## Mouse spinal cord 28 days after injury versus sham

Spinal cord tissue was collected from mice four weeks after a spinal cord injury, in the chronic phase when a glial scar has formed, and compared with cord from sham-operated mice by label-free mass spectrometry.

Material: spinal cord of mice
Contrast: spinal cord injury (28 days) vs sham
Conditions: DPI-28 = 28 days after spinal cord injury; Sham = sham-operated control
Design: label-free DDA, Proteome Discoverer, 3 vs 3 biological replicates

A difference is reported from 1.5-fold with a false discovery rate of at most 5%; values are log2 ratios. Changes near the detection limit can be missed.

Of 873 proteins tested, 2 were higher and 2 lower in “DPI-28” than in “Sham”.

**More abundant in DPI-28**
symbol	accession	name	log2_ratio	replicates_agreeing	q
Dync1li2	Q6PDL0	Cytoplasmic dynein 1 light intermediate chain 2	+5.8	3/3	0.002

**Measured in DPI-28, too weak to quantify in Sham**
gene	protein_id	protein	replicates_detected
Camp	P51437	Cathelicidin antimicrobial peptide	3/3

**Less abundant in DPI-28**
symbol	accession	protein_name	log2_ratio	replicates_agreeing	q
Enpp6	Q8BGN3	Glycerophosphocholine cholinephosphodiesterase ENPP6	-3.9	3/3	0.003
Prx	O55103	Periaxin	-2.5	3/3	0.02

The oligodendrocyte enzyme ENPP6 is lower, in keeping with loss of myelinating cells after injury. Periaxin is a Schwann cell myelin protein, so its drop may partly reflect how much nerve root was included with each dissected cord.